## Tripartite motif-containing protein 28 (M9NCD4), Gallus gallus

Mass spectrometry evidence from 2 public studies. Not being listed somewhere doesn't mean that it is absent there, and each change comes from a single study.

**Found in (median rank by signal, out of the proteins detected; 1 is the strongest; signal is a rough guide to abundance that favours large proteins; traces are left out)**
• chondrogenic micromass culture — rank 3100 of 5900 (1 study)

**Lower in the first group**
• chondrogenic micromass cultures from chicken embryonic limb bud chondroprogenitor cells; day 15 vs day 1 of chondrogenic culture: quantified only in Day 1 (n=3)

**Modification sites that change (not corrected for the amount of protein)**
• S412 phosphorylation (M9NCD4): chicken embryos (blastoderm); diapause (cold storage at 16 °C for about a week) vs fresh: 1.4-fold higher (n=3)